== RPLP0 – Large ribosomal subunit protein uL10, Homo sapiens (entries 1 to 236 of 944) ==

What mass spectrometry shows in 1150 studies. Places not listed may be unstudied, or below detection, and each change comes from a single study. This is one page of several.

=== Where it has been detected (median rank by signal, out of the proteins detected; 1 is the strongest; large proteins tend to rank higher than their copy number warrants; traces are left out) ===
- cultured breast cell line [#5 of 6900 (1 study)]
- TIG-3 cells [#32 of 6700 (1 study)]
- HEK293T cells (Homo sapiens with Severe acute respiratory syndrome coronavirus 2) [#29 of 5200 (1 study)]
- LS1034 cells [#51 of 7900 (1 study)]
- PSN1 cells [#55 of 8900 (1 study)]
- ChiPS4 cells [#37 of 3900 (1 study)]
- lung microvascular endothelial cells [#45 of 4600 (1 study)]
- KM12 cells [#56 of 6700 (1 study)]
- Flp-In T-REx 293 cells [#64 of 8300 (1 study)]
- T-REx-293 cells [#72 of 8900 (1 study)]
- lymphoma cell lines [#74 of 9100 (1 study)]
- JSQ-3 cells [#45 of 3300 (1 study)]
- cholangiocytes [#70 of 7500 (1 study)]
- hCMEC/D3 cells [#60 of 5500 (2 studies, 35 to 85)]
- Huh7 xenograft tumor (Homo sapiens with Mus musculus) [#56 of 4400 (1 study)]
- 1321N1 cells [#93 of 11000 (1 study)]
- bone marrow-derived mesenchymal stromal cells [#23 of 650 (1 study)]
- colon cancer cells [#79 of 6100 (1 study)]
- HGEK-16 gingival keratinocytes (Homo sapiens with Aggregatibacter aphrophilus with Aggregatibacter actinomycetemcomitans) [#59 of 3300 (1 study)]
- HMy2.C1R cells [#93 of 7700 (1 study)]
- MelJuSo cells [#89 of 6700 (1 study)]
- pluripotent stem cells [#84 of 5600 (1 study)]
- placenta barrier model [#95 of 7000 (1 study)]
- HMC3 cells [#100 of 8100 (2 studies, 25 to 180)]
- adipose-derived stem cells [#65 of 3100 (1 study)]
- LS180 cells [#120 of 11000 (1 study)]
- SaOS-2 cells [#99 of 7000 (1 study)]
- EGI-1 cells [#91 of 5800 (1 study)]
- HGEK-16 gingival keratinocytes (Homo sapiens with Aggregatibacter actinomycetemcomitans) [#71 of 3300 (1 study)]
- SCC61 cells [#71 of 3300 (1 study)]
- SQ20B cells [#71 of 3200 (1 study)]
- RPE1 cells [#70 of 3000 (5 studies, 25 to 100)]
- MEG-01 cells [#110 of 7300 (2 studies, 80 to 140)]
- tumor pericytes [#97 of 5600 (1 study)]
- cultured cancer cells [#120 of 8300 (1 study)]
- pancreatic stellate cells [#85 of 4200 (1 study)]
- HGEK-16 gingival keratinocytes (Homo sapiens with Aggregatibacter aphrophilus) [#76 of 3300 (1 study)]
- OECM-1 cells [#110 of 6700 (1 study)]
- D283 Med cells [#130 of 9600 (1 study)]
- HGEK-16 gingival keratinocytes [#76 of 3100 (1 study)]
- HFE145 cells [#67 of 2400 (1 study)]
- AC16 cells [#110 of 6500 (2 studies, 110 to 120)]
- pancreatic duct-like organoids [#100 of 5200 (2 studies, 93 to 110)]
- LN-229 cells [#75 of 2900 (1 study)]
- differentiated neural progenitor cells [#110 of 5900 (1 study)]
- Mast97 cells [#140 of 8700 (1 study)]
- SUM159PT cells [#120 of 6400 (3 studies, 38 to 280)]
- MEL202 R625G-DEG cells [#130 of 7900 (1 study)]
- DKFZ-BT40 cells [#110 of 5600 (1 study)]
- HCT116 cells [#120 of 6700 (17 studies, middle half 88 to 220)]
- hTERT RPE-1 cells [#120 of 7100 (3 studies, 71 to 890)]
- NT2-D1 cells [#100 of 4800 (1 study)]
- enteroids [#120 of 6300 (1 study)]
- AMO-1 cells [#110 of 5300 (1 study)]
- DU145 cells [#120 of 6200 (2 studies, 110 to 130)]
- U251 cells [#110 of 5700 (2 studies, 100 to 120)]
- neuroepithelial stem cells [#85 of 3200 (1 study)]
- trophectoderm-like cells [#140 of 8600 (1 study)]
- SW620 cells [#120 of 6500 (5 studies, 77 to 310)]
- A375 cells [#120 of 6000 (13 studies, middle half 91 to 180)]
- myotubes [#100 of 4800 (1 study)]
- EA.hy926 cells [#130 of 7900 (2 studies, 92 to 180)]
- MCF10A cells [#110 of 5600 (9 studies, middle half 97 to 180)]
- induced pluripotent stem cells [#120 of 6400 (16 studies, middle half 100 to 150)]
- SeAx cells [#89 of 3500 (1 study)]
- ES-2 cells [#100 of 4800 (1 study)]
- HT-29 cells [#140 of 8300 (4 studies, 73 to 250)]
- JHOC-5 cells [#130 of 6900 (2 studies, 91 to 160)]
- A375R cells [#110 of 5600 (1 study)]
- HEK293 cells [#130 of 6800 (28 studies, middle half 100 to 190)]
- naive T cells [#110 of 5400 (1 study)]
- triple-negative breast cancer cells [#74 of 2300 (1 study)]
- OVCAR-8 cells [#120 of 6000 (1 study)]
- T24 cells [#120 of 5700 (3 studies, 51 to 130)]
- JeKo-1 cells [#120 of 5500 (1 study)]
- LS174T cells [#120 of 6000 (1 study)]
- iPSC-derived midbrain progenitor cells [#130 of 6700 (1 study)]
- MKN45 cells [#78 of 2400 (1 study)]
- HFFF-TERT fibroblasts (Homo sapiens with human cytomegalovirus) [#120 of 5800 (1 study)]
- Jurkat cells [#120 of 5400 (12 studies, middle half 93 to 170)]
- A549 cells (Homo sapiens with Simian adenovirus Y25 with Severe acute respiratory syndrome coronavirus 2) [#130 of 6400 (1 study)]
- MAST109 cells [#150 of 8700 (1 study)]
- colorectal cancer organoids [#110 of 4600 (4 studies, 64 to 170)]
- DLD-1 cells [#130 of 6600 (5 studies, 64 to 350)]
- QBI-293 cells [#140 of 7000 (1 study)]
- AGS cells [#120 of 5300 (3 studies, 120 to 190)]
- SK-HEP-1 cells [#99 of 3600 (1 study)]
- A549 cells (Homo sapiens with Influenza A virus) [#150 of 8600 (3 studies, 130 to 370)]
- glioma stem cells [#140 of 7000 (3 studies, 32 to 690)]
- endothelial colony forming cells [#150 of 8300 (1 study)]
- iPSC-derived endothelial cells [#140 of 6700 (1 study)]
- MOLM-13 cells [#140 of 6600 (2 studies, 36 to 230)]
- BT-20 cells [#150 of 8100 (1 study)]
- iPSC-derived cardiomyocyte differentiation culture [#110 of 4400 (1 study)]
- MDA-MB-231-LM2 cells [#120 of 5600 (1 study)]
- brain endothelial cells [#160 of 8500 (1 study)]
- A2780 cells [#130 of 6100 (4 studies, 100 to 180)]
- glioblastoma stem cells [#99 of 3400 (1 study)]
- HT-1080 cells [#160 of 8500 (2 studies, 110 to 210)]
- U2OS cells [#140 of 6700 (10 studies, middle half 90 to 230)]
- Flp-In 293 cells [#150 of 7700 (1 study)]
- GAMG cells [#150 of 7400 (1 study)]
- HAP1 cells [#140 of 7100 (7 studies, 72 to 1100)]
- OVCAR-3 cells [#150 of 7300 (3 studies, 58 to 420)]
- MM.1S cells [#140 of 6100 (4 studies, 85 to 220)]
- NT2 cells [#140 of 6100 (2 studies, 60 to 210)]
- KCNR cells [#160 of 8700 (1 study)]
- pancreatic cancer cells [#140 of 6300 (3 studies, 93 to 230)]
- MDA-MB-468 cells [#140 of 6200 (4 studies, 110 to 230)]
- MV4-11 cells [#140 of 6700 (5 studies, 29 to 150)]
- HepG2 cells [#150 of 6700 (17 studies, middle half 120 to 190)]
- organotypic epidermis [#150 of 6700 (1 study)]
- LNCaP cells [#130 of 5000 (6 studies, 110 to 170)]
- aortic endothelial cells [#170 of 8600 (1 study)]
- HFF-1 cells (Homo sapiens with Monkeypox virus) [#100 of 3000 (1 study)]
- HEK293T cells [#140 of 5700 (34 studies, middle half 99 to 160)]
- SEM cells [#160 of 8100 (1 study)]
- SK-N-SH cells (Homo sapiens with West Nile virus) [#100 of 3200 (1 study)]
- HPNE cells [#130 of 4900 (1 study)]
- IGROV1 cells [#130 of 5200 (1 study)]
- RKO cells [#130 of 5200 (5 studies, 96 to 180)]
- SK-N-BE(2) cells [#150 of 6800 (2 studies, 140 to 160)]
- memory T cells [#140 of 5500 (1 study)]
- T47D cells [#130 of 4800 (7 studies, 56 to 260)]
- BE(2)-C cells [#140 of 5400 (2 studies, 90 to 180)]
- HUVEC [#150 of 6500 (5 studies, 110 to 250)]
- bone marrow mesenchymal progenitor cells [#110 of 3500 (1 study)]
- NCI-H2030 cells [#150 of 6200 (1 study)]
- NIH:OVCAR-3 cells [#130 of 4900 (1 study)]
- UMRC-2 cells [#93 of 2400 (1 study)]
- dermal fibroblasts [#140 of 5800 (7 studies, 41 to 620)]
- K562 cells [#150 of 6200 (20 studies, middle half 120 to 200)]
- coronary artery endothelial cells [#130 of 4700 (3 studies, 120 to 280)]
- HFF-1 cells [#150 of 6000 (2 studies, 90 to 210)]
- NUGC-4 cells [#93 of 2300 (1 study)]
- U-87 MG cells [#170 of 7400 (3 studies, 100 to 550)]
- BJ-5ta cells [#160 of 6400 (1 study)]
- Caki-1 cells [#91 of 2200 (1 study)]
- 293T cells (Homo sapiens with Severe acute respiratory syndrome coronavirus 2) [#170 of 7600 (1 study)]
- SH-SY5Y cells [#160 of 7100 (13 studies, middle half 120 to 200)]
- SK-N-SH cells (Homo sapiens with Japanese encephalitis virus) [#110 of 3200 (1 study)]
- SK-N-SH cells [#110 of 3300 (1 study)]
- prostate cancer organoids [#160 of 7100 (1 study)]
- liver endothelial cells [#180 of 8400 (1 study)]
- MIA PaCa-2 cells [#140 of 5100 (7 studies, 69 to 260)]
- RD cells [#170 of 7700 (2 studies, 39 to 310)]
- lung endothelial cells [#180 of 8500 (1 study)]
- SK-MEL-2 cells [#160 of 6600 (1 study)]
- 293T cells [#170 of 7600 (1 study)]
- blood outgrowth endothelial cells [#180 of 8300 (1 study)]
- kidney endothelial cells [#180 of 8500 (1 study)]
- hESC-derived organoids [#170 of 7200 (1 study)]
- CD4+ CAR-T cells [#140 of 5100 (1 study)]
- brain organoids (Homo sapiens with Oropouche virus) [#140 of 5200 (1 study)]
- KM12C cells [#160 of 6800 (1 study)]
- mobilized peripheral blood CD34+ cells [#180 of 8300 (1 study)]
- skin organoid epidermis [#170 of 7100 (1 study)]
- A549 cells (Homo sapiens with Influenza B virus) [#150 of 5300 (1 study)]
- A549 cells [#160 of 6500 (22 studies, middle half 130 to 190)]
- cancer cell lines [#170 of 6900 (2 studies, 130 to 200)]
- cardiac endothelial cells [#180 of 8400 (1 study)]
- brain microvascular endothelial cells [#140 of 4900 (5 studies, 96 to 190)]
- BEAS-2B cells [#140 of 5200 (2 studies, 130 to 160)]
- Ramos cells [#140 of 4500 (3 studies, 66 to 150)]
- T-ALL cells [#170 of 7500 (1 study)]
- SK-MEL-28 cells [#170 of 7000 (2 studies, 160 to 180)]
- exocrine pancreas parenchyma [#100 of 2500 (1 study)]
- H1792 cells [#110 of 2900 (1 study)]
- SW480 cells [#170 of 6900 (7 studies, 41 to 1000)]
- Huh7 cells [#170 of 7200 (11 studies, middle half 140 to 190)]
- H1299 cells [#180 of 7300 (3 studies, 150 to 270)]
- iPS cells [#120 of 3400 (5 studies, 69 to 220)]
- CD4+ T cells [#180 of 7700 (3 studies, 93 to 190)]
- LUHMES cells [#140 of 4700 (2 studies, 110 to 170)]
- telencephalic organoids [#160 of 5900 (1 study)]
- DKFZ-BT66 cells [#160 of 5700 (1 study)]
- leukemic stem/progenitor cells [#180 of 7800 (1 study)]
- T cells [#130 of 4000 (5 studies, 56 to 260)]
- Ewing sarcoma xenograft tumors (Homo sapiens with Mus musculus) [#160 of 5600 (1 study)]
- H4 neuroglioma cells [#120 of 3500 (1 study)]
- LM2 cells [#180 of 7400 (1 study)]
- Huh7 cells (Homo sapiens with Severe acute respiratory syndrome coronavirus 2) [#180 of 7600 (1 study)]
- PC-3 cells [#170 of 6600 (8 studies, middle half 130 to 240)]
- SNU-387 cells [#170 of 6300 (2 studies, 130 to 210)]
- RT-112 cells [#110 of 2600 (2 studies, 42 to 180)]
- LPS141 cells [#180 of 6600 (1 study)]
- KM12SM cells [#180 of 6700 (1 study)]
- N/TERT-1 keratinocytes [#180 of 6900 (1 study)]
- PANC-1 cells [#170 of 5900 (6 studies, 77 to 220)]
- trophectoderm stem cells [#120 of 3000 (1 study)]
- CHLA-266 cells [#120 of 2700 (1 study)]
- MD55A3 cells [#200 of 7700 (1 study)]
- cancer-associated fibroblasts [#180 of 6700 (2 studies, 120 to 250)]
- induced hepatocytes [#170 of 5900 (1 study)]
- IMR-90 cells [#200 of 7500 (1 study)]
- NLF cells [#140 of 3600 (1 study)]
- HEL cells [#170 of 5500 (1 study)]
- DAOY cells [#180 of 5900 (2 studies, 65 to 290)]
- head and neck squamous cell carcinoma tumor [#220 of 9200 (1 study)]
- NBL-S cells [#140 of 3900 (1 study)]
- low-grade serous ovarian carcinoma cell lines [#170 of 5500 (1 study)]
- iPSC-derived astrocytes (Homo sapiens with JC polyomavirus) [#200 of 7600 (1 study)]
- NCI-H1650 cells [#140 of 3300 (1 study)]
- AML cells [#180 of 5700 (3 studies, 150 to 180)]
- endometrium [#150 of 4000 (1 study)]
- podocytes [#120 of 2700 (2 studies, 120 to 130)]
- neural progenitor cells [#180 of 5700 (5 studies, 160 to 200)]
- fibroblasts (Homo sapiens with human cytomegalovirus) [#190 of 6600 (1 study)]
- cartilage chondrocytes [#130 of 3100 (1 study)]
- HD-MB03 cells [#160 of 4300 (2 studies, 140 to 180)]
- MDA-MB-231 cells [#180 of 5300 (26 studies, middle half 110 to 250)]
- C3A cells [#140 of 3400 (1 study)]
- proximal tubular epithelial cells [#190 of 6400 (1 study)]
- BeWo b30 cells [#160 of 4000 (1 study)]
- neural stem cells [#220 of 8400 (2 studies, 150 to 300)]
- BT12 cells [#120 of 2400 (1 study)]
- THP-1 cells [#170 of 4600 (12 studies, middle half 130 to 270)]
- colon organoids [#180 of 5400 (2 studies, 160 to 200)]
- iPSC-derived cardioids [#170 of 4600 (1 study)]
- OVSAHO cells [#170 of 5000 (1 study)]
- embryonic stem cells [#200 of 6200 (2 studies, 120 to 280)]
- iPSC-derived cardiomyocytes [#190 of 6100 (6 studies, 130 to 250)]
- iPSC-derived podocytes [#150 of 3400 (1 study)]
- SNU-C5 cells [#220 of 8000 (1 study)]
- CD8+ CAR-T cells [#200 of 6400 (1 study)]
- THP-1 macrophages (Homo sapiens with Vaccinia virus) [#220 of 7200 (1 study)]
- SNU-C5 cells (Homo sapiens with Escherichia coli) [#240 of 9100 (1 study)]
- prostate cancer cells [#220 of 7100 (3 studies, 49 to 220)]
- VCaP cells [#200 of 6300 (2 studies, 160 to 250)]
- THP-1 macrophages [#180 of 4800 (8 studies, middle half 150 to 230)]
- iPSC-derived astrocytes [#210 of 6900 (3 studies, 180 to 560)]
- CaOV3 cells [#180 of 5000 (1 study)]
- pancreatic islets [#200 of 5800 (2 studies, 86 to 310)]
- OE33 cells [#160 of 3700 (1 study)]
- A549 cells (Homo sapiens with Severe acute respiratory syndrome coronavirus 2) [#200 of 6000 (2 studies, 190 to 220)]
- medulloblastoma tumor [#240 of 8300 (1 study)]